CTHT_0067860 (Elongation factor 1-gamma-like protein), Chaetomium thermophilum

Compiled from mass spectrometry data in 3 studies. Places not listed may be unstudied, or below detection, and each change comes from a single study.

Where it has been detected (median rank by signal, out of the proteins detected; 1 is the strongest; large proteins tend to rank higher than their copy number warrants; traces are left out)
* mycelium  rank 16 of 3700 (1 study)
* cultured cells  rank 41 of 5000 (1 study)

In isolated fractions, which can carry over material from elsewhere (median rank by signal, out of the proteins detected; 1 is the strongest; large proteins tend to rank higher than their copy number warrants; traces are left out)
* cultured cells, high-molecular-weight SEC fractions  rank 13 of 3000 (1 study)